# Mus musculus Myelin-associated neurite-outgrowth inhibitor (Fam168b)

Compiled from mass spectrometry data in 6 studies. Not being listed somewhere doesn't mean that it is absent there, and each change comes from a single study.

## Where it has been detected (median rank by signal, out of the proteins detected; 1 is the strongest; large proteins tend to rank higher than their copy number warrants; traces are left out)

- spleen	#4200 of 6100 (1 study)

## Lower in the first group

- TLR9 ligand added vs none, in wild-type B cells stimulated with anti-IgM and anti-CD40 — splenic CD23+ B cells from mice, purified and stimulated in vitro — 1.7× (n=4)
- Neisseria OMVs (50 µg/mL, 24 h) vs PBS — mouse macrophages in culture — 1.9× (n=3)
- IFN-γ activation vs resting — phagosomes isolated from RAW264.7 mouse macrophages — 1.9× (n=3)

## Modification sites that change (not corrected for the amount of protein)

- S6 phosphorylation (Q80XQ8): HBSS starvation (1 h) vs fed DMEM, in ULK1-re-expressing cells — ULK1/ULK2 double knockout mouse embryonic fibroblasts — 2.3× lower (n=5)
- S6 phosphorylation (Q80XQ8): etoposide (0.5 µM, 4 h) vs untreated — mouse embryonic stem cells grown in SILAC medium — 1.7× lower (n=2)